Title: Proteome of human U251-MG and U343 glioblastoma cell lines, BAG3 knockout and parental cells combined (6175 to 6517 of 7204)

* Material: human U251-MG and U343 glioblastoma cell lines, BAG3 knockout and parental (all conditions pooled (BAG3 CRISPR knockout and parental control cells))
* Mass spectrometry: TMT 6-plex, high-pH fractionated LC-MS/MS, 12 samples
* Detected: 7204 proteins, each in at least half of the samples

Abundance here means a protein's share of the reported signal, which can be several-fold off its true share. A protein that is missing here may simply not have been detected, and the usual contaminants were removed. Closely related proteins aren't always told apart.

Rank	Gene name	Description	Abundance (ppm)	Seen in
6175	WIPF1	WAS/WASL-interacting protein family member 1	8.3	6/12
6176	DIS3L	DIS3-like exonuclease 1	8.3	12/12
6177	SLC39A11	Zinc transporter ZIP11	8.3	12/12
6178	ARSL	Arylsulfatase L	8.3	6/12
6179	TBCK	TBC domain-containing protein kinase-like protein	8.3	12/12
6180	RAD54B	DNA repair and recombination protein RAD54B	8.2	6/12
6181	TBX3	T-box transcription factor TBX3	8.2	12/12
6182	SLIT2	Slit homolog 2 protein	8.2	12/12
6183	MED21	Mediator of RNA polymerase II transcription subunit 21	8.2	12/12
6184	NADK	NAD kinase	8.2	12/12
6185	NSMCE2	E3 SUMO-protein ligase NSE2	8.2	12/12
6186	MARCHF6	E3 ubiquitin-protein ligase MARCHF6	8.2	12/12
6187	RPGRIP1L	Protein fantom	8.2	6/12
6188	LRP12	Low-density lipoprotein receptor-related protein 12	8.1	6/12
6189	FOXP1	Forkhead box protein P1	8.1	12/12
6190	ARRDC1	Arrestin domain-containing protein 1	8.1	12/12
6191	TNIK	TRAF2 and NCK-interacting protein kinase	8.1	6/12
6192	SNRNP27	U4/U6.U5 small nuclear ribonucleoprotein 27 kDa protein	8.1	12/12
6193	BLOC1S6	Biogenesis of lysosome-related organelles complex 1 subunit 6	8.1	12/12
6194	BACC1	BPTF-associated chromatin complex component 1	8.1	12/12
6195	NOMO1	BOS complex subunit NOMO1	8	12/12
6196	SECISBP2	Selenocysteine insertion sequence-binding protein 2	8	6/12
6197	CHD7	Chromodomain-helicase-DNA-binding protein 7	8	12/12
6198	PPP1R14C	Protein phosphatase 1 regulatory subunit 14C	8	6/12
6199	C1orf21	Uncharacterized protein C1orf21	8	6/12
6200	AGAP1	Arf-GAP with GTPase, ANK repeat and PH domain-containing protein 1	8	12/12
6201	KTI12	Protein KTI12 homolog	8	12/12
6202	TAF8	Transcription initiation factor TFIID subunit 8	8	6/12
6203	C9orf40	Uncharacterized protein C9orf40	7.9	6/12
6204	SPTLC3	Serine palmitoyltransferase 3	7.9	11/12
6205	HYCC2	Hyccin 2	7.9	6/12
6206	OXNAD1	Oxidoreductase NAD-binding domain-containing protein 1	7.9	12/12
6207	NUDT8	Mitochondrial coenzyme A diphosphatase NUDT8	7.9	6/12
6208	FBXO45	F-box/SPRY domain-containing protein 1	7.9	12/12
6209	MSANTD2	Myb/SANT-like DNA-binding domain-containing protein 2	7.9	12/12
6210	MSL2	E3 ubiquitin-protein ligase MSL2	7.9	6/12
6211	TAF9	Transcription initiation factor TFIID subunit 9	7.9	12/12
6212	MTFP1	Mitochondrial fission process protein 1	7.9	12/12
6213	ARF1	ADP-ribosylation factor 1	7.8	12/12
6214	ZMYND11	Zinc finger MYND domain-containing protein 11	7.8	12/12
6215	GON7	EKC/KEOPS complex subunit GON7	7.8	11/12
6216	AGR2	Anterior gradient protein 2 homolog	7.8	6/12
6217	DYNC2LI1	Cytoplasmic dynein 2 light intermediate chain 1	7.8	6/12
6218	SLC20A2	Sodium-dependent phosphate transporter 2	7.8	12/12
6219	CENPC	Centromere protein C	7.8	12/12
6220	SP2	Transcription factor Sp2	7.8	6/12
6221	POLG2	DNA polymerase subunit gamma-2	7.8	12/12
6222	PLXNB3	Plexin-B3	7.8	6/12
6223	CCNE2	G1/S-specific cyclin-E2	7.8	6/12
6224	NBR1	Next to BRCA1 gene 1 protein	7.8	6/12
6225	PCGF5	Polycomb group RING finger protein 5	7.8	12/12
6226	TMEM230	Transmembrane protein 230	7.8	6/12
6227	JRK	Jerky protein homolog	7.7	12/12
6228	MTMR10	Myotubularin-related protein 10	7.7	6/12
6229	RAB2B	Ras-related protein Rab-2B	7.7	12/12
6230	MTMR14	Phosphatidylinositol-3,5-bisphosphate 3-phosphatase MTMR14	7.7	12/12
6231	PLEKHA1	Pleckstrin homology domain-containing family A member 1	7.7	6/12
6232	CDK19	Cyclin-dependent kinase 19	7.7	6/12
6233	MAN2A2	Alpha-mannosidase 2x	7.7	12/12
6234	EBF2/EBF1/EBF3	Transcription factor COE2	7.7	12/12
6235	PDK2	[Pyruvate dehydrogenase (acetyl-transferring)] kinase isozyme 2, mitochondrial	7.7	12/12
6236	UBE3B	Ubiquitin-protein ligase E3B	7.7	6/12
6237	ANKS6	Ankyrin repeat and SAM domain-containing protein 6	7.7	6/12
6238	MRM1	rRNA methyltransferase 1, mitochondrial	7.7	12/12
6239	SCARA3	Scavenger receptor class A member 3	7.6	12/12
6240	PRNP	Major prion protein	7.6	12/12
6241	R3HDM1	R3H domain-containing protein 1	7.6	12/12
6242	C1D	Nuclear nucleic acid-binding protein C1D	7.6	12/12
6243	E2F5	Transcription factor E2F5	7.6	12/12
6244	TCTN3	Tectonic-3	7.6	12/12
6245	ZBTB8OS	Protein archease	7.6	12/12
6246	ZNF48	Zinc finger protein 48	7.5	6/12
6247	TSC22D2	TSC22 domain family protein 2	7.5	6/12
6248	RAD51AP1	RAD51-associated protein 1	7.5	6/12
6249	PITPNM1	Membrane-associated phosphatidylinositol transfer protein 1	7.5	12/12
6250	TMEM14C	Transmembrane protein 14C	7.5	12/12
6251	FRY	Protein furry homolog	7.5	12/12
6252	ANKRD11	Ankyrin repeat domain-containing protein 11	7.5	12/12
6253	JPH2	Junctophilin-2	7.5	6/12
6254	SYBU	Syntabulin	7.5	6/12
6255	BRWD1	Bromodomain and WD repeat-containing protein 1	7.5	6/12
6256	CARNMT1	Carnosine N-methyltransferase	7.5	12/12
6257	DPF3	Zinc finger protein DPF3	7.5	6/12
6258	KALRN	Kalirin	7.5	12/12
6259	GANC	Neutral alpha-glucosidase C	7.4	6/12
6260	AXIN1	Axin-1	7.4	12/12
6261	CAPN15	Calpain-15	7.4	6/12
6262	RPP14	Ribonuclease P protein subunit p14	7.4	12/12
6263	MORC4	MORC family CW-type zinc finger protein 4	7.4	12/12
6264	CEP152	Centrosomal protein of 152 kDa	7.3	12/12
6265	WDR13	WD repeat-containing protein 13	7.3	12/12
6266	GAS2L3	GAS2-like protein 3	7.3	6/12
6267	TRPC4AP	Short transient receptor potential channel 4-associated protein	7.3	12/12
6268	CSNK1D	Casein kinase I isoform delta	7.3	6/12
6269	TMEM120A	Transmembrane protein 120A	7.3	12/12
6270	STK11	Serine/threonine-protein kinase STK11	7.3	12/12
6271	TRMT10A	tRNA methyltransferase 10 homolog A	7.3	12/12
6272	JCAD	Junctional cadherin 5-associated protein	7.3	6/12
6273	GPR180	Integral membrane protein GPR180	7.3	12/12
6274	LOXL2	Lysyl oxidase homolog 2	7.2	12/12
6275	MAP9	Microtubule-associated protein 9	7.2	12/12
6276	ZC3H6	Zinc finger CCCH domain-containing protein 6	7.2	12/12
6277	RFWD3	E3 ubiquitin-protein ligase RFWD3	7.2	12/12
6278	PPM1E	Protein phosphatase 1E	7.2	12/12
6279	SHFL	Shiftless antiviral inhibitor of ribosomal frameshifting protein	7.2	6/12
6280	HLA-C	HLA class I histocompatibility antigen, C alpha chain	7.2	6/12
6281	DENND5A	DENN domain-containing protein 5A	7.2	6/12
6282	RAB22A	Ras-related protein Rab-22A	7.1	12/12
6283	CENPL	Centromere protein L	7.1	12/12
6284	COL9A2	Collagen alpha-2(IX) chain	7.1	6/12
6285	TCF3	Transcription factor E2-alpha	7.1	12/12
6286	RGP1	RAB6A-GEF complex partner protein 2	7.1	6/12
6287	SMIM26	Small integral membrane protein 26	7.1	12/12
6288	RWDD2B	RWD domain-containing protein 2B	7.1	6/12
6289	POLR3K	DNA-directed RNA polymerase III subunit RPC10	7.1	12/12
6290	KIF20B	Kinesin-like protein KIF20B	7.1	12/12
6291	PTPN13	Tyrosine-protein phosphatase non-receptor type 13	7.1	6/12
6292	TPPP	Tubulin polymerization-promoting protein	7.1	6/12
6293	FBXO17	F-box only protein 17	7.1	12/12
6294	RAB43	Ras-related protein Rab-43	7	12/12
6295	ARHGAP10	Rho GTPase-activating protein 10	7	12/12
6296	TMUB1	Transmembrane and ubiquitin-like domain-containing protein 1	7	12/12
6297	SS18L1	Calcium-responsive transactivator	7	6/12
6298	GTF3C6	General transcription factor 3C polypeptide 6	7	12/12
6299	CABLES2	CDK5 and ABL1 enzyme substrate 2	7	12/12
6300	DBNDD1	Dysbindin domain-containing protein 1	6.9	12/12
6301	PAG1	Phosphoprotein associated with glycosphingolipid-enriched microdomains 1	6.9	12/12
6302	RUSC2	AP-4 complex accessory subunit RUSC2	6.9	12/12
6303	SIX5	Homeobox protein SIX5	6.9	6/12
6304	TTC39C	Tetratricopeptide repeat protein 39C	6.9	12/12
6305	ZHX1	Zinc fingers and homeoboxes protein 1	6.9	12/12
6306	ZNF324B/ZNF324	Zinc finger protein 324B	6.9	6/12
6307	TRAF4	TNF receptor-associated factor 4	6.9	12/12
6308	ZBTB4	Zinc finger and BTB domain-containing protein 4	6.9	6/12
6309	RPS6KA5	Ribosomal protein S6 kinase alpha-5	6.9	6/12
6310	ACTMAP	Actin maturation protease	6.9	6/12
6311	RNF41	E3 ubiquitin-protein ligase NRDP1	6.9	12/12
6312	ALG11	GDP-Man:Man(3)GlcNAc(2)-PP-Dol alpha-1,2-mannosyltransferase	6.9	12/12
6313	TTC33	Tetratricopeptide repeat protein 33	6.9	12/12
6314	IFITM3	Interferon-induced transmembrane protein 3	6.8	12/12
6315	CCDC85C	Coiled-coil domain-containing protein 85C	6.8	6/12
6316	RGS19	Regulator of G-protein signaling 19	6.8	6/12
6317	NECTIN3	Nectin-3	6.8	12/12
6318	SH3BP2	SH3 domain-binding protein 2	6.8	6/12
6319	SMARCAL1	SWI/SNF-related matrix-associated actin-dependent regulator of chromatin subfamily A-like protein 1	6.8	6/12
6320	RNF216	E3 ubiquitin-protein ligase RNF216	6.8	6/12
6321	H2BC26	Histone H2B type 3-B	6.8	12/12
6322	LDB1	LIM domain-binding protein 1	6.8	12/12
6323	BNC2	Zinc finger protein basonuclin-2	6.8	12/12
6324	FRMD8	FERM domain-containing protein 8	6.7	12/12
6325	MAP7	Ensconsin	6.7	6/12
6326	PRR3	Proline-rich protein 3	6.7	12/12
6327	MAPK8/MAPK10	Mitogen-activated protein kinase 8	6.7	12/12
6328	MBIP	MAP3K12-binding inhibitory protein 1	6.7	6/12
6329	EPG5	Ectopic P granules protein 5 homolog	6.7	12/12
6330	WHAMM	WASP homolog-associated protein with actin, membranes and microtubules	6.7	6/12
6331	SNAPC4	snRNA-activating protein complex subunit 4	6.7	12/12
6332	C16orf87	UPF0547 protein C16orf87	6.7	6/12
6333	PROSER2	Proline and serine-rich protein 2	6.6	6/12
6334	TUBGCP5	Gamma-tubulin complex component 5	6.6	12/12
6335	AKTIP	AKT-interacting protein	6.6	12/12
6336	ABLIM3	Actin-binding LIM protein 3	6.6	6/12
6337	HUS1	Checkpoint protein HUS1	6.6	12/12
6338	CBX6	Chromobox protein homolog 6	6.6	6/12
6339	TAPBP	Tapasin	6.6	12/12
6340	TXNRD3	Thioredoxin reductase 3	6.6	6/12
6341	TMEM179B	Transmembrane protein 179B	6.6	12/12
6342	VAMP2	Vesicle-associated membrane protein 2	6.5	12/12
6343	LEPROT	Leptin receptor gene-related protein	6.5	12/12
6344	TMEM177	Transmembrane protein 177	6.5	12/12
6345	PTOV1	Prostate tumor-overexpressed gene 1 protein	6.5	12/12
6346	TNRC6A	Trinucleotide repeat-containing gene 6A protein	6.5	12/12
6347	ATF2	Cyclic AMP-dependent transcription factor ATF-2	6.5	12/12
6348	HIKESHI	Protein Hikeshi	6.5	12/12
6349	TIAM2	Rho guanine nucleotide exchange factor TIAM2	6.5	12/12
6350	PALB2	Partner and localizer of BRCA2	6.5	12/12
6351	SLC39A6	Zinc transporter ZIP6	6.5	12/12
6352	ENC1	Ectoderm-neural cortex protein 1	6.5	6/12
6353	MRGBP	MRG/MORF4L-binding protein	6.5	12/12
6354	PPIP5K1	Inositol hexakisphosphate and diphosphoinositol-pentakisphosphate kinase 1	6.5	12/12
6355	GPSM2	G-protein-signaling modulator 2	6.5	12/12
6356	SLC16A2	Monocarboxylate transporter 8	6.5	6/12
6357	NR2C2AP	Nuclear receptor 2C2-associated protein	6.4	12/12
6358	BMP2K	BMP-2-inducible protein kinase	6.4	12/12
6359	SLC9A6	Sodium/hydrogen exchanger 6	6.4	11/12
6360	ZNF14/ZNF878/ZNF791/…	Zinc finger protein 14	6.4	6/12
6361	YOD1	Ubiquitin thioesterase OTU1	6.4	6/12
6362	SELENOI	Ethanolaminephosphotransferase 1	6.4	12/12
6363	NOTCH1	Neurogenic locus notch homolog protein 1	6.4	6/12
6364	KATNA1	Katanin p60 ATPase-containing subunit A1	6.4	12/12
6365	POMGNT2	Protein O-linked-mannose beta-1,4-N-acetylglucosaminyltransferase 2	6.4	12/12
6366	SIKE1	Suppressor of IKBKE 1	6.4	12/12
6367	WASF1	Actin-binding protein WASF1	6.4	6/12
6368	GNAO1	Guanine nucleotide-binding protein G(o) subunit alpha	6.4	12/12
6369	PPDPF	Pancreatic progenitor cell differentiation and proliferation factor	6.4	12/12
6370	MTO1	5-taurinomethyluridine-[tRNA] synthase subunit MTO1, mitochondrial	6.4	6/12
6371	COX19	Cytochrome c oxidase assembly protein COX19	6.4	6/12
6372	ALS2	Alsin	6.3	6/12
6373	GLIS3	Zinc finger protein GLIS3	6.3	6/12
6374	STX17	Syntaxin-17	6.3	12/12
6375	CCNT2	Cyclin-T2	6.3	12/12
6376	ZNF768	Zinc finger protein 768	6.3	6/12
6377	PRXL2B	Prostamide/prostaglandin F synthase	6.3	12/12
6378	CRYBG3	Very large A-kinase anchor protein	6.3	12/12
6379	PIK3CD	Phosphatidylinositol 4,5-bisphosphate 3-kinase catalytic subunit delta isoform	6.3	6/12
6380	BICRA	BRD4-interacting chromatin-remodeling complex-associated protein	6.3	12/12
6381	ROBO1	Roundabout homolog 1	6.3	12/12
6382	NPRL3	GATOR1 complex protein NPRL3	6.3	12/12
6383	PTPRG	Receptor-type tyrosine-protein phosphatase gamma	6.3	12/12
6384	SDC2	Syndecan-2	6.3	12/12
6385	NDST1	Bifunctional heparan sulfate N-deacetylase/N-sulfotransferase 1	6.3	12/12
6386	STEAP2	Metalloreductase STEAP2	6.3	6/12
6387	FBH1	F-box DNA helicase 1	6.3	6/12
6388	MFSD5	Molybdate-anion transporter	6.2	6/12
6389	TAOK3	Serine/threonine-protein kinase TAO3	6.2	6/12
6390	YPEL5	Protein yippee-like 5	6.2	6/12
6391	MTHFR	Methylenetetrahydrofolate reductase (NADPH)	6.2	12/12
6392	FRMD6	FERM domain-containing protein 6	6.2	6/12
6393	GRAMD1A	Protein Aster-A	6.2	12/12
6394	KDELR1	ER lumen protein-retaining receptor 1	6.2	12/12
6395	PIGA	Phosphatidylinositol N-acetylglucosaminyltransferase subunit A	6.2	12/12
6396	SPNS1	Protein spinster homolog 1	6.2	12/12
6397	USP40	Ubiquitin carboxyl-terminal hydrolase 40	6.2	6/12
6398	CHST3	Carbohydrate sulfotransferase 3	6.2	6/12
6399	SENP6	Sentrin-specific protease 6	6.2	12/12
6400	WDSUB1	WD repeat, SAM and U-box domain-containing protein 1	6.2	12/12
6401	KANSL1	KAT8 regulatory NSL complex subunit 1	6.1	12/12
6402	CDK14	Cyclin-dependent kinase 14	6.1	6/12
6403	BET1	BET1 homolog	6.1	12/12
6404	AZI2	5-azacytidine-induced protein 2	6.1	12/12
6405	UBN1	Ubinuclein-1	6.1	12/12
6406	AUTS2	Autism susceptibility gene 2 protein	6.1	12/12
6407	CALCRL	Calcitonin gene-related peptide type 1 receptor	6.1	11/12
6408	LMBRD1	Lysosomal cobalamin transport escort protein LMBD1	6.1	12/12
6409	TPM2	Tropomyosin beta chain	6.1	6/12
6410	PARD6B	Partitioning defective 6 homolog beta	6.1	12/12
6411	ZMYM1	Zinc finger MYM-type protein 1	6.1	6/12
6412	KRIT1	Krev interaction trapped protein 1	6.1	12/12
6413	CNRIP1	CB1 cannabinoid receptor-interacting protein 1	6.1	6/12
6414	GPATCH2	G patch domain-containing protein 2	6.1	6/12
6415	ZNF24	Zinc finger protein 24	6	12/12
6416	RCOR2	REST corepressor 2	6	6/12
6417	PPL	Periplakin	6	12/12
6418	TOMM7	Mitochondrial import receptor subunit TOM7 homolog	6	12/12
6419	USP6NL	USP6 N-terminal-like protein	6	12/12
6420	NBEAL1	Neurobeachin-like protein 1	6	12/12
6421	ZZZ3	ZZ-type zinc finger-containing protein 3	6	6/12
6422	COMMD7	COMM domain-containing protein 7	6	6/12
6423	RBBP8	DNA endonuclease RBBP8	6	6/12
6424	KDM4C	Lysine-specific demethylase 4C	6	12/12
6425	TUT4	Terminal uridylyltransferase 4	6	12/12
6426	LCP1	Plastin-2	6	12/12
6427	ATAT1	Alpha-tubulin N-acetyltransferase 1	6	12/12
6428	C2CD2	C2 domain-containing protein 2	6	12/12
6429	CEP44	Centrosomal protein of 44 kDa	6	12/12
6430	IQCE	IQ domain-containing protein E	6	6/12
6431	ARAP3	Arf-GAP with Rho-GAP domain, ANK repeat and PH domain-containing protein 3	6	6/12
6432	SLC38A7	Sodium-coupled neutral amino acid transporter 7	6	6/12
6433	DCAF12	DDB1- and CUL4-associated factor 12	6	12/12
6434	PRMT2	Protein arginine N-methyltransferase 2	6	6/12
6435	ANAPC10	Anaphase-promoting complex subunit 10	6	12/12
6436	MAD2L2	Mitotic spindle assembly checkpoint protein MAD2B	5.9	12/12
6437	LRRC14	Leucine-rich repeat-containing protein 14	5.9	6/12
6438	TXNDC15	Thioredoxin domain-containing protein 15	5.9	12/12
6439	MAPK8IP3	C-Jun-amino-terminal kinase-interacting protein 3	5.9	6/12
6440	HPD	4-hydroxyphenylpyruvate dioxygenase	5.9	6/12
6441	OSBPL5	Oxysterol-binding protein-related protein 5	5.9	12/12
6442	TMEM245	Transmembrane protein 245	5.9	12/12
6443	SCAPER	S phase cyclin A-associated protein in the endoplasmic reticulum	5.9	6/12
6444	TRIM37	E3 ubiquitin-protein ligase TRIM37	5.8	6/12
6445	MDFIC	MyoD family inhibitor domain-containing protein	5.8	6/12
6446	CTIF	CBP80/20-dependent translation initiation factor	5.8	9/12
6447	CDC25B	M-phase inducer phosphatase 2	5.8	12/12
6448	KHNYN	Protein KHNYN	5.8	12/12
6449	EIF1B	Eukaryotic translation initiation factor 1b	5.8	12/12
6450	MAP4K2	Mitogen-activated protein kinase kinase kinase kinase 2	5.8	12/12
6451	PRMT7	Protein arginine N-methyltransferase 7	5.8	12/12
6452	GFOD2	Glucose-fructose oxidoreductase domain-containing protein 2	5.8	12/12
6453	PRKAA2	5'-AMP-activated protein kinase catalytic subunit alpha-2	5.8	9/12
6454	FBXW11	F-box/WD repeat-containing protein 11	5.8	12/12
6455	STRADA	STE20-related kinase adapter protein alpha	5.7	12/12
6456	FEM1A	Protein fem-1 homolog A	5.7	12/12
6457	MED19	Mediator of RNA polymerase II transcription subunit 19	5.7	11/12
6458	ESS2	Splicing factor ESS-2 homolog	5.7	12/12
6459	PLK2	Serine/threonine-protein kinase PLK2	5.7	6/12
6460	CUTC	Copper homeostasis protein cutC homolog	5.7	12/12
6461	GSTT2B/GSTT2	Glutathione S-transferase theta-2B	5.7	6/12
6462	MFGE8	Lactadherin	5.7	6/12
6463	NARF	Nuclear prelamin A recognition factor	5.7	6/12
6464	C1orf174	UPF0688 protein C1orf174	5.6	12/12
6465	AMMECR1L	AMMECR1-like protein	5.6	6/12
6466	SREBF1	Sterol regulatory element-binding protein 1	5.6	12/12
6467	OSBP2	Oxysterol-binding protein 2	5.6	6/12
6468	AQP4	Aquaporin-4	5.6	6/12
6469	THTPA	Thiamine-triphosphatase	5.6	6/12
6470	C1orf198	Uncharacterized protein C1orf198	5.6	12/12
6471	GTF2H4	General transcription factor IIH subunit 4	5.6	12/12
6472	TNS1	Tensin-1	5.6	6/12
6473	POLE2	DNA polymerase epsilon subunit 2	5.6	6/12
6474	GRAMD2B	GRAM domain-containing protein 2B	5.5	12/12
6475	CTNNA2	Catenin alpha-2	5.5	6/12
6476	SIGMAR1	Sigma non-opioid intracellular receptor 1	5.5	6/12
6477	ASNSD1	Asparagine synthetase domain-containing protein 1	5.5	6/12
6478	TSHZ1	Teashirt homolog 1	5.5	6/12
6479	ZBED5	Zinc finger BED domain-containing protein 5	5.5	12/12
6480	DNM1	Dynamin-1	5.5	6/12
6481	ADAT3	Probable inactive tRNA-specific adenosine deaminase-like protein 3	5.4	6/12
6482	MEIS2/MEIS3P1/MEIS3P2/…	Homeobox protein Meis2	5.4	6/12
6483	TPST1	Protein-tyrosine sulfotransferase 1	5.4	6/12
6484	HOOK2	Protein Hook homolog 2	5.4	12/12
6485	DENND5B	DENN domain-containing protein 5B	5.4	12/12
6486	CUEDC1	CUE domain-containing protein 1	5.4	6/12
6487	SBF2	Myotubularin-related protein 13	5.3	6/12
6488	PNPLA2	Patatin-like phospholipase domain-containing protein 2	5.3	12/12
6489	MCRIP2	MAPK regulated corepressor interacting protein 2	5.3	12/12
6490	FBXL3	F-box/LRR-repeat protein 3	5.3	6/12
6491	MIER3	Mesoderm induction early response protein 3	5.3	6/12
6492	LTO1	Protein LTO1 homolog	5.3	12/12
6493	AGPAT4	1-acyl-sn-glycerol-3-phosphate acyltransferase delta	5.3	6/12
6494	GUCY1B1	Guanylate cyclase soluble subunit beta-1	5.3	6/12
6495	GAN	Gigaxonin	5.3	12/12
6496	BTBD9	BTB/POZ domain-containing protein 9	5.3	6/12
6497	ZFAND3	AN1-type zinc finger protein 3	5.3	6/12
6498	RNF126	E3 ubiquitin-protein ligase RNF126	5.3	12/12
6499	ARHGAP22	Rho GTPase-activating protein 22	5.3	6/12
6500	EAF1	ELL-associated factor 1	5.2	6/12
6501	ITGA1	Integrin alpha-1	5.2	6/12
6502	SNX29	Sorting nexin-29	5.2	12/12
6503	LIN9	Protein lin-9 homolog	5.2	12/12
6504	USH2A	Usherin	5.2	6/12
6505	TCF4	Transcription factor 4	5.2	6/12
6506	ABHD5	1-acylglycerol-3-phosphate O-acyltransferase ABHD5	5.2	12/12
6507	PDE3B	cGMP-inhibited 3',5'-cyclic phosphodiesterase 3B	5.2	12/12
6508	GLIS2	Zinc finger protein GLIS2	5.2	6/12
6509	ZNF764	Zinc finger protein 764	5.2	6/12
6510	WDR24	GATOR2 complex protein WDR24	5.2	6/12
6511	GTPBP3	5-taurinomethyluridine-[tRNA] synthase subunit GTPB3, mitochondrial	5.2	6/12
6512	VAMP4	Vesicle-associated membrane protein 4	5.2	12/12
6513	PAM	Peptidyl-glycine alpha-amidating monooxygenase	5.2	12/12
6514	ANAPC16	Anaphase-promoting complex subunit 16	5.2	6/12
6515	ACTB	Actin, cytoplasmic 1	5.1	12/12
6516	KPNA5	Importin subunit alpha-6	5.1	6/12
6517	TMCO1	Calcium load-activated calcium channel	5.1	12/12